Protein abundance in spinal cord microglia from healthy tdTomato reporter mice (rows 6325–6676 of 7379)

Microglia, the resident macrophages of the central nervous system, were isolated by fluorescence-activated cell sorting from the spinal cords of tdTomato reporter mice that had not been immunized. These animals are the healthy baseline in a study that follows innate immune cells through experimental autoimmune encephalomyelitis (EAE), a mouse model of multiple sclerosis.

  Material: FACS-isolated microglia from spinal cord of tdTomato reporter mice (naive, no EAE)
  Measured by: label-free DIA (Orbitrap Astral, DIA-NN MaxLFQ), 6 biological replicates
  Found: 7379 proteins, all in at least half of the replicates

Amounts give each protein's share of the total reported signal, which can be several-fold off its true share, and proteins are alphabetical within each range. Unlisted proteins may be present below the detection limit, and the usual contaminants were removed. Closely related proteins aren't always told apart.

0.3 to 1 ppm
Aatk (Serine/threonine-protein kinase LMTK1) [Q80YE4]; Abcb9 (ABC-type oligopeptide transporter ABCB9) [Q9JJ59]; Abcc10 (ATP-binding cassette sub-family C member 10) [Q8R4P9]; Abhd3 (Phospholipase ABHD3) [Q91ZH7]; Abhd5 (1-acylglycerol-3-phosphate O-acyltransferase ABHD5) [Q9DBL9]; Acbd6 (Acyl-CoA-binding domain-containing protein 6) [Q9D061]; Acvrl1 (Activin receptor type-1-like) [Q61288]; Adnp2 (Activity-dependent neuroprotector homeobox protein 2) [Q8CHC8]; Aebp2 (Zinc finger protein AEBP2) [Q9Z248]; Afap1l1 (Actin filament-associated protein 1-like 1) [Q8BZI0]; Akap1 (A-kinase anchor protein 1, mitochondrial) [O08715]; Alas1 (5-aminolevulinate synthase, non-specific, mitochondrial) [Q8VC19]; Alcam (CD166 antigen) [Q61490]; Ankrd13c (Ankyrin repeat domain-containing protein 13C) [Q3UX43]; Apc (Adenomatous polyposis coli protein) [Q61315]; Aplf (Aprataxin and PNK-like factor) [Q9D842]; Aplp2 (Amyloid beta precursor like protein 2) [Q06335]; Arel1 (Apoptosis-resistant E3 ubiquitin protein ligase 1) [Q8CHG5]; Arfip2 (Arfaptin-2) [Q8K221]; Arhgap39 (Rho GTPase-activating protein 39) [P59281]; Arhgef12 (Rho guanine nucleotide exchange factor 12) [Q8R4H2]; Arid5b (AT-rich interactive domain-containing protein 5B) [Q8BM75].
Arl5c (ADP-ribosylation factor-like protein 5C) [Q6P068]; Asb6 (Ankyrin repeat and SOCS box protein 6) [Q91ZU1]; Asrgl1 (Isoaspartyl peptidase/L-asparaginase) [Q8C0M9]; Atg13 (Autophagy-related protein 13) [Q91YI1]; Atg4c (Cysteine protease ATG4C) [Q811C2]; Atg9a (Autophagy-related protein 9A) [Q68FE2]; Atl1 (Atlastin-1) [Q8BH66]; Atp2a1 (Sarcoplasmic/endoplasmic reticulum calcium ATPase 1) [Q8R429]; B3GNT2 (N-acetyllactosaminide beta-1,3-N-acetylglucosaminyltransferase 2) [Q9Z222]; Bap1 (Ubiquitin carboxyl-terminal hydrolase BAP1) [Q99PU7]; Bbx (HMG box transcription factor BBX) [Q8VBW5]; Bcam (Basal cell adhesion molecule) [Q9R069]; Bicra (BRD4-interacting chromatin-remodeling complex-associated protein) [F8VPZ9]; Bloc1s5 (Biogenesis of lysosome-related organelles complex 1 subunit 5) [Q8R015]; Bmal1 (Basic helix-loop-helix ARNT-like protein 1) [Q9WTL8]; Bmpr2 (Bone morphogenetic protein receptor type-2) [O35607]; Brwd1 (Bromodomain and WD repeat-containing protein 1) [Q921C3]; Brwd3 (Bromodomain and WD repeat-containing protein 3) [A2AHJ4]; Btbd1 (BTB/POZ domain-containing protein 1) [P58544]; Cacnb3 (Voltage-dependent L-type calcium channel subunit beta-3) [P54285]; Camk2a (Calcium/calmodulin-dependent protein kinase type II subunit alpha) [P11798]; Camk2b (Calcium/calmodulin-dependent protein kinase type II subunit beta) [P28652].
Camsap1 (Calmodulin-regulated spectrin-associated protein 1) [A2AHC3]; Capn5 (Calpain-5) [O08688]; Castor1 (Cytosolic arginine sensor for mTORC1 subunit 1) [Q9CWQ8]; Cbx4 (E3 SUMO-protein ligase CBX4) [O55187]; Ccdc61 (Centrosomal protein CCDC61) [Q3UJV1]; Cdh6 (Cadherin-6) [P97326]; Cdk14 (Cyclin-dependent kinase 14) [O35495]; Cdyl2 (Chromodomain Y-like protein 2) [Q9D5D8]; Cebpa (CCAAT/enhancer-binding protein alpha) [P53566]; Cend1 (Cell cycle exit and neuronal differentiation protein 1) [Q9JKC6]; Cenpi (Centromere protein I) [Q8K1K4]; Cflar (CASP8 and FADD-like apoptosis regulator) [O35732]; Chd6 (Chromodomain-helicase-DNA-binding protein 6) [A3KFM7]; Chml (Rab proteins geranylgeranyltransferase component A 2) [Q9QZD5]; Chst12 (Carbohydrate sulfotransferase 12) [Q99LL3]; Churc1 (Protein Churchill) [Q6DG52]; Clec12a (C-type lectin domain family 12 member A) [Q504P2]; Clec5a (C-type lectin domain family 5 member A) [Q9R007]; Clk4 (Dual specificity protein kinase CLK4) [O35493]; Clstn1 (Calsyntenin-1) [Q9EPL2]; Cnnm4 (Metal transporter CNNM4) [Q69ZF7]; Cnst (Consortin) [Q8CBC4].
Cntrob (Centrobin) [Q8CB62]; Commd8 (COMM domain-containing protein 8) [Q9CZG3]; Cplx1 (Complexin-1) [P63040]; Crip1 (Cysteine-rich protein 1) [P63254]; Crtap (Cartilage-associated protein) [Q9CYD3]; Crybg3 (Beta/gamma crystallin domain-containing protein 3) [Q80W49]; Csnk1g3 (Casein kinase I isoform gamma-3) [Q8C4X2]; Dapk1 (Death-associated protein kinase 1) [Q80YE7]; Dcaf10 (DDB1- and CUL4-associated factor 10) [A2AKB9]; Dclre1c (Protein artemis) [Q8K4J0]; Dcun1d2 (DCN1-like protein 2) [Q8BZJ7]; Ddb2 (DNA damage-binding protein 2) [Q99J79]; Ddt (D-dopachrome decarboxylase) [O35215]; Ddx28 (Probable ATP-dependent RNA helicase DDX28) [Q9CWT6]; Deaf1 (Deformed epidermal autoregulatory factor 1 homolog) [Q9Z1T5]; Def8 (Differentially expressed in FDCP 8) [Q99J78]; Dennd2b (DENN domain-containing protein 2B) [Q924W7]; Dgkq (Diacylglycerol kinase theta) [Q6P5E8]; Dhx40 (Probable ATP-dependent RNA helicase DHX40) [Q6PE54]; Dmd (Dystrophin) [P11531]; Dnajc21 (DnaJ homolog subfamily C member 21) [E9Q8D0]; Dnttip1 (Deoxynucleotidyltransferase terminal-interacting protein 1) [Q99LB0].
Dpysl4 (Dihydropyrimidinase-related protein 4) [O35098]; Dse (Dermatan-sulfate epimerase) [Q8BLI4]; Dstyk (Dual serine/threonine and tyrosine protein kinase) [Q6XUX1]; Ecd (Protein ecdysoneless homolog) [Q9CS74]; Egln1 (Egl nine homolog 1) [Q91YE3]; Ehd2 (EH domain-containing protein 2) [Q8BH64]; Epm2aip1 (EPM2A-interacting protein 1) [Q8VEH5]; Esco1 (N-acetyltransferase ESCO1) [Q69Z69]; Ess2 (Splicing factor ESS-2 homolog) [O70279]; Ezh2 (Histone-lysine N-methyltransferase EZH2) [Q61188]; F3 (Tissue factor) [P20352]; Fam76a (Protein FAM76A) [Q922G2]; Fastkd5 (FAST kinase domain-containing protein 5, mitochondrial) [Q7TMV3]; Fbxl3 (F-box/LRR-repeat protein 3) [Q8C4V4]; Fbxo46 (F-box only protein 46) [Q8BG80]; Fbxw5 (F-box/WD repeat-containing protein 5) [Q9QXW2]; Fhit (Bis(5'-adenosyl)-triphosphatase) [O89106]; Fnbp1l (Formin-binding protein 1-like) [Q8K012]; Fstl1 (Follistatin-related protein 1) [Q62356]; Fxyd5 (FXYD domain-containing ion transport regulator 5) [P97808]; Gabarapl1 (Gamma-aminobutyric acid receptor-associated protein-like 1) [Q8R3R8]; Gimap4 (GTPase IMAP family member 4) [Q99JY3].
Glrb (Glycine receptor subunit beta) [P48168]; Gmeb2 (Glucocorticoid modulatory element-binding protein 2) [P58929]; Gon4l (GON-4-like protein) [Q9DB00]; Gpn2 (GPN-loop GTPase 2) [Q8VEJ1]; Gpn3 (GPN-loop GTPase 3) [Q9D3W4]; Gpr137b (Integral membrane protein GPR137B) [Q8BNQ3]; Gpsm1 (G-protein-signaling modulator 1) [Q6IR34]; Gpt (Alanine aminotransferase 1) [Q8QZR5]; Grcc10 (Protein C10) [O35127]; Grsf1 (G-rich sequence factor 1) [Q8C5Q4]; Gsdme (Gasdermin-E) [Q9Z2D3]; Hace1 (E3 ubiquitin-protein ligase HACE1) [Q3U0D9]; Haus5 (HAUS augmin-like complex subunit 5) [Q9D786]; Havcr2 (Hepatitis A virus cellular receptor 2 homolog) [Q8VIM0]; Hcar2 (Hydroxycarboxylic acid receptor 2) [Q9EP66]; Hdac4 (Histone deacetylase 4) [Q6NZM9]; Hemk2 (Methyltransferase HEMK2) [Q6SKR2]; Herc6 (E3 ISG15--protein ligase Herc6) [F2Z461]; Hook2 (Protein Hook homolog 2) [Q7TMK6]; Hsbp1 (Heat shock factor-binding protein 1) [Q9CQZ1]; Hsd3b7 (3 beta-hydroxysteroid dehydrogenase type 7) [Q9EQC1]; Hspb1 (Heat shock protein beta-1) [P14602].
Hycc2 (Hyccin 2) [Q8C729]; Igf2 (Insulin-like growth factor 2) [P09535]; Igfbp7 (Insulin-like growth factor-binding protein 7) [Q61581]; Il10rb (Interleukin-10 receptor subunit beta) [Q61190]; Il4i1 (L-amino-acid oxidase) [O09046]; Il4r (Interleukin-4 receptor subunit alpha) [P16382]; Insr (Insulin receptor) [P15208]; Ip6k1 (Inositol hexakisphosphate kinase 1) [Q6PD10]; Irf2bp1 (Interferon regulatory factor 2-binding protein 1) [Q8R3Y8]; Itfg2 (KICSTOR complex protein ITFG2) [Q91WI7]; Itga9 (Integrin alpha-9) [B8JK39]; Itpk1 (Inositol-tetrakisphosphate 1-kinase) [Q8BYN3]; Junb (Transcription factor JunB) [P09450]; Kansl1 (KAT8 regulatory NSL complex subunit 1) [Q80TG1]; Kbtbd4 (Kelch repeat and BTB domain-containing protein 4) [Q8R179]; Kdm5b (Lysine-specific demethylase 5B) [Q80Y84]; Khnyn (Protein KHNYN) [Q80U38]; Kifc1 (Kinesin-like protein KIFC1) [Q9QWT9]; Klhdc2 (Kelch domain-containing protein 2) [Q4G5Y1]; Klhl11 (Kelch-like protein 11) [Q8CE33]; Klhl20 (Kelch-like protein 20) [Q8VCK5]; Kptn (KICSTOR complex protein kaptin) [Q8VCX6].
Ksr1 (Kinase suppressor of Ras 1) [Q61097]; Lama5 (Laminin subunit alpha-5) [Q61001]; Lpar6 (Lysophosphatidic acid receptor 6) [Q8BMC0]; Lpin2 (Phosphatidate phosphatase LPIN2) [Q99PI5]; Lpp (Lipoma-preferred partner homolog) [Q8BFW7]; Lrrc25 (Leucine-rich repeat-containing protein 25) [Q8K1T1]; Lsamp (Limbic system-associated membrane protein) [Q8BLK3]; Lsm1 (U6 snRNA-associated Sm-like protein LSm1) [Q8VC85]; Lztr1 (Leucine-zipper-like transcriptional regulator 1) [Q9CQ33]; Maco1 (Macoilin) [Q7TQE6]; Maf (Transcription factor Maf) [P54843]; Map2k5 (Dual specificity mitogen-activated protein kinase kinase 5) [Q9WVS7]; Map3k11 (Mitogen-activated protein kinase kinase kinase 11) [Q80XI6]; Mapk8ip3 (C-Jun-amino-terminal kinase-interacting protein 3) [Q9ESN9]; Mast2 (Microtubule-associated serine/threonine-protein kinase 2) [Q60592]; Mast3 (Microtubule-associated serine/threonine-protein kinase 3) [Q3U214]; Mcub (Calcium uniporter regulatory subunit MCUb, mitochondrial) [Q810S1]; Mdm1 (Nuclear protein MDM1) [Q9D067]; Med25 (Mediator of RNA polymerase II transcription subunit 25) [Q8VCB2]; Mettl15 (12S rRNA N(4)-cytidine methyltransferase METTL15) [Q9DCL4]; Mettl9 (Protein-L-histidine N-pros-methyltransferase) [Q9EPL4]; Miga2 (Mitoguardin 2) [Q8BK03].
Mitd1 (MIT domain-containing protein 1) [Q8VDV8]; Mlc1 (Membrane protein MLC1) [Q8VHK5]; Mmaa (Methylmalonic aciduria type A homolog, mitochondrial) [Q8C7H1]; Mob3c (MOB kinase activator 3C) [Q8BJG4]; Mocos (Molybdenum cofactor sulfurase) [Q14CH1]; Mphosph6 (M-phase phosphoprotein 6) [Q9D1Q1]; Mrpl16 (Large ribosomal subunit protein uL16m) [Q99N93]; Mrpl23 (Large ribosomal subunit protein uL23m) [O35972]; Mrpl34 (Large ribosomal subunit protein bL34m) [Q99N91]; Mrps18b (Small ribosomal subunit protein mS40) [Q99N84]; Mrps26 (Small ribosomal subunit protein mS26) [Q80ZS3]; Mrs2 (Magnesium transporter MRS2 homolog, mitochondrial) [Q5NCE8]; Msh3 (DNA mismatch repair protein Msh3) [P13705]; Msl1 (Male-specific lethal 1 homolog) [Q6PDM1]; Mtfp1 (Mitochondrial fission process protein 1) [Q9CRB8]; Mtrf1 (Peptide chain release factor 1, mitochondrial) [Q8K126]; Myl1 (Myosin light chain 1/3, skeletal muscle isoform) [P05977]; Myo7a (Unconventional myosin-VIIa) [P97479]; Naf1 (H/ACA ribonucleoprotein complex non-core subunit NAF1) [Q3UMQ8]; Ncoa7 (Nuclear receptor coactivator 7) [Q6DFV7]; Ndor1 (NADPH-dependent diflavin oxidoreductase 1) [A2AI05]; Ndp (Norrin) [P48744].
Ndufab1 (Acyl carrier protein, mitochondrial) [Q9CR21]; Nedd4 (E3 ubiquitin-protein ligase NEDD4) [P46935]; Nek1 (Serine/threonine-protein kinase Nek1) [P51954]; Neu3 (Sialidase-3) [Q9JMH7]; Neurl3 (E3 ubiquitin-protein ligase NEURL3) [Q8CJC5]; Nfat5 (Nuclear factor of activated T-cells 5) [Q9WV30]; Nfx1 (Transcriptional repressor NF-X1) [B1AY10]; Noa1 (Nitric oxide-associated protein 1) [Q9JJG9]; Nob1 (RNA-binding protein NOB1) [Q8BW10]; Nos1ap (Carboxyl-terminal PDZ ligand of neuronal nitric oxide synthase protein) [Q9D3A8]; Notch2 (Neurogenic locus notch homolog protein 2) [O35516]; Nradd (Death domain-containing membrane protein NRADD) [Q8CJ26]; Nt5m (5'(3')-deoxyribonucleotidase, mitochondrial) [Q8VCE6]; Orc4 (Origin recognition complex subunit 4) [O88708]; Oscp1 (Protein OSCP1) [Q8BHW2]; Pak4 (Serine/threonine-protein kinase PAK 4) [Q8BTW9]; Pank3 (Pantothenate kinase 3) [Q8R2W9]; Pbx2 (Pre-B-cell leukemia transcription factor 2) [O35984]; Pcgf5 (Polycomb group RING finger protein 5) [Q3UK78]; Pde4a (3',5'-cyclic-AMP phosphodiesterase 4A) [O89084]; Pde4dip (Myomegalin) [Q80YT7]; Pdf (Peptide deformylase, mitochondrial) [S4R2K0].
Pdxp (Chronophin) [P60487]; Pex1 (Peroxisomal ATPase PEX1) [Q5BL07]; Pex12 (Peroxisome assembly protein 12) [Q8VC48]; Pex6 (Peroxisomal ATPase PEX6) [Q99LC9]; Phc2 (Polyhomeotic-like protein 2) [Q9QWH1]; Phf12 (PHD finger protein 12) [Q5SPL2]; Phf20 (PHD finger protein 20) [Q8BLG0]; Phf24 (PHD finger protein 24) [Q80TL4]; Phyh (Phytanoyl-CoA dioxygenase, peroxisomal) [O35386]; Phykpl (5-phosphohydroxy-L-lysine phospho-lyase) [Q8R1K4]; Pigx (GPI alpha-1,4-mannosyltransferase I, stabilizing subunit) [Q99LV7]; Pkd2 (Polycystin-2) [O35245]; Plpp3 (Phospholipid phosphatase 3) [Q99JY8]; Plxdc1 (Plexin domain-containing protein 1) [Q91ZV7]; Pnpla6 (Patatin-like phospholipase domain-containing protein 6) [Q3TRM4]; Polg (DNA polymerase subunit gamma-1) [P54099]; Polg2 (DNA polymerase subunit gamma-2) [Q9QZM2]; Polk (DNA polymerase kappa) [Q9QUG2]; Polm (DNA-directed DNA/RNA polymerase mu) [Q9JIW4]; Polr3h (DNA-directed RNA polymerase III subunit RPC8) [Q9D2C6]; Prag1 (Inactive tyrosine-protein kinase PRAG1) [Q571I4]; Prr14 (Proline-rich protein 14) [Q7TPN9].
Ptp4a1 (Protein tyrosine phosphatase type IVA 1) [Q63739]; Ptprm (Receptor-type tyrosine-protein phosphatase mu) [P28828]; Pts (6-pyruvoyl tetrahydrobiopterin synthase) [Q9R1Z7]; Q8C3W1 (Uncharacterized protein C1orf198 homolog); Q8C708 (Transmembrane protein C16orf54 homolog); Rab23 (Ras-related protein Rab-23) [P35288]; Rai1 (Retinoic acid-induced protein 1) [Q61818]; Rapgef5 (Rap guanine nucleotide exchange factor 5) [Q8C0Q9]; Rbl1 (Retinoblastoma-like protein 1) [Q64701]; Rbm15b (Putative RNA-binding protein 15B) [Q6PHZ5]; Rbp4 (Retinol-binding protein 4) [Q00724]; Rce1 (CAAX prenyl protease 2) [P57791]; Rcn3 (Reticulocalbin-3) [Q8BH97]; Rell1 (RELT-like protein 1) [Q8K2J7]; Rfx3 (Transcription factor RFX3) [P48381]; Rgp1 (RAB6A-GEF complex partner protein 2) [Q8BHT7]; Rgs14 (Regulator of G-protein signaling 14) [P97492]; Rhbdd2 (Rhomboid domain-containing protein 2) [Q8VEK2]; Rhoh (Rho-related GTP-binding protein RhoH) [Q9D3G9]; Rmdn2 (Regulator of microtubule dynamics protein 2) [Q8BSE0]; Rnf169 (E3 ubiquitin-protein ligase RNF169) [E9Q7F2]; Rnf216 (E3 ubiquitin-protein ligase RNF216) [P58283].
Rnf41 (E3 ubiquitin-protein ligase NRDP1) [Q8BH75]; Rnpc3 (RNA-binding region-containing protein 3) [Q3UZ01]; Rpain (RPA-interacting protein) [Q9CWY9]; Rpusd4 (Pseudouridylate synthase RPUSD4, mitochondrial) [Q9CWX4]; Rtp4 (Receptor-transporting protein 4) [Q9ER80]; Rubcn (Run domain Beclin-1-interacting and cysteine-rich domain-containing protein) [Q80U62]; Rxylt1 (Ribitol-5-phosphate xylosyltransferase 1) [Q8VDX6]; Sap30 (Histone deacetylase complex subunit SAP30) [O88574]; Scd2 (Stearoyl-CoA desaturase 2) [P13011]; Sec61a2 (Protein transport protein Sec61 subunit alpha isoform 2) [Q9JLR1]; Senp2 (Sentrin-specific protease 2) [Q91ZX6]; Septin3 (Neuronal-specific septin-3) [Q9Z1S5]; Serpina3n (Serine protease inhibitor A3N) [Q91WP6]; Serping1 (Plasma protease C1 inhibitor) [P97290]; Sipa1l3 (Signal-induced proliferation-associated 1-like protein 3) [G3X9J0]; Slc16a10 (Monocarboxylate transporter 10) [Q3U9N9]; Slc25a14 (Brain mitochondrial carrier protein 1) [Q9Z2B2]; Slc25a30 (Kidney mitochondrial carrier protein 1) [Q9CR58]; Slc25a42 (Mitochondrial coenzyme A transporter SLC25A42) [Q8R0Y8]; Slc26a11 (Sodium-independent sulfate anion transporter) [Q80ZD3]; Slc26a2 (Sulfate transporter) [Q62273]; Slc2a8 (Solute carrier family 2, facilitated glucose transporter member 8) [Q9JIF3].
Slc35b4 (Nucleotide sugar transporter SLC35B4) [Q8CIA5]; Slc38a2 (Sodium-coupled neutral amino acid symporter 2) [Q8CFE6]; Slx4ip (Protein SLX4IP) [Q9D7Y9]; Smurf1 (E3 ubiquitin-protein ligase SMURF1) [Q9CUN6]; Snrnp48 (U11/U12 small nuclear ribonucleoprotein 48 kDa protein) [Q9D361]; Snx19 (Sorting nexin-19) [Q6P4T1]; Spata6 (Spermatogenesis-associated protein 6) [Q3U6K5]; Srr (Serine racemase) [Q9QZX7]; St3gal2 (CMP-N-acetylneuraminate-beta-galactosamide-alpha-2,3-sialyltransferase 2) [Q11204]; St7 (Suppressor of tumorigenicity 7 protein) [Q99M96]; Stap1 (Signal-transducing adaptor protein 1) [Q9JM90]; Stard5 (StAR-related lipid transfer protein 5) [Q9EPQ7]; Stard8 (StAR-related lipid transfer protein 8) [Q8K031]; Styx (Serine/threonine/tyrosine-interacting protein) [Q60969]; Taf12 (Transcription initiation factor TFIID subunit 12) [Q8VE65]; Taok2 (Serine/threonine-protein kinase TAO2) [Q6ZQ29]; Tasl (TLR adapter interacting with SLC15A4 on the lysosome) [Q9D3J9]; Tbcel (Tubulin-specific chaperone cofactor E-like protein) [Q8C5W3]; Tcn2 (Transcobalamin-2) [O88968]; Ten1 (CST complex subunit TEN1) [Q9D7K2]; Tesk1 (Dual specificity testis-specific protein kinase 1) [O70146]; Tiam1 (Rho guanine nucleotide exchange factor TIAM1) [Q60610].
Tinf2 (TERF1-interacting nuclear factor 2) [Q9QXG9]; Tmco4 (Transmembrane and coiled-coil domain-containing protein 4) [Q91WU4]; Tmem176a (Transmembrane protein 176A) [Q9DCS1]; Tmem62 (Transmembrane protein 62) [Q8BXJ9]; Tox4 (TOX high mobility group box family member 4) [Q8BU11]; Tp53bp2 (Apoptosis-stimulating of p53 protein 2) [Q8CG79]; Tpcn2 (Two pore channel protein 2) [Q8BWC0]; Tpst1 (Protein-tyrosine sulfotransferase 1) [O70281]; Trip4 (Activating signal cointegrator 1) [Q9QXN3]; Trmt10a (tRNA methyltransferase 10 homolog A) [Q8C1Z8]; Tsen54 (tRNA-splicing endonuclease subunit Sen54) [Q8C2A2]; Tspan13 (Tetraspanin-13) [Q9D8C2]; Ttc14 (Tetratricopeptide repeat protein 14) [Q9CSP9]; Tti1 (TELO2-interacting protein 1 homolog) [Q91V83]; Txndc16 (Thioredoxin domain-containing protein 16) [Q7TN22]; Ubn2 (Ubinuclein-2) [Q80WC1]; Ubtd1 (Ubiquitin domain-containing protein 1) [Q91WB7]; Ugcg (Ceramide glucosyltransferase) [O88693]; Uhrf1 (E3 ubiquitin-protein ligase UHRF1) [Q8VDF2]; Ulk2 (Serine/threonine-protein kinase ULK2) [Q9QY01]; Urgcp (Up-regulator of cell proliferation) [Q5NCI0]; Usp22 (Ubiquitin carboxyl-terminal hydrolase 22) [Q5DU02].
Usp36 (Ubiquitin carboxyl-terminal hydrolase 36) [B1AQJ2]; Uxs1 (UDP-glucuronic acid decarboxylase 1) [Q91XL3]; Vhl (von Hippel-Lindau disease tumor suppressor) [P40338]; Vps37a (Vacuolar protein sorting-associated protein 37A) [Q8CHS8]; Vps37b (Vacuolar protein sorting-associated protein 37B) [Q8R0J7]; Wdr90 (WD repeat-containing protein 90) [Q6ZPG2]; Wiz (Protein Wiz) [O88286]; Wrap53 (Telomerase Cajal body protein 1) [Q8VC51]; Ybx3 (Y-box-binding protein 3) [Q9JKB3]; Zbtb1 (Zinc finger and BTB domain-containing protein 1) [Q91VL9]; Zbtb33 (Transcriptional regulator Kaiso) [Q8BN78]; Zdhhc5 (Palmitoyltransferase ZDHHC5) [Q8VDZ4]; Zdhhc7 (Palmitoyltransferase ZDHHC7) [Q91WU6]; Zer1 (Protein zer-1 homolog) [Q80ZJ6]; Zfand6 (AN1-type zinc finger protein 6) [Q9DCH6]; Zfp36l2 (mRNA decay activator protein ZFP36L2) [P23949]; Znf281 (Zinc finger protein 281) [Q99LI5]; Znf330 (Zinc finger protein 330) [Q922H9]; Znf532 (Zinc finger protein 532) [Q6NXK2]; Znf574 (Zinc finger protein 574) [Q8BY46]; Znf609 (Zinc finger protein 609) [Q8BZ47]; Znf768 (Zinc finger protein 768) [Q8R0T2].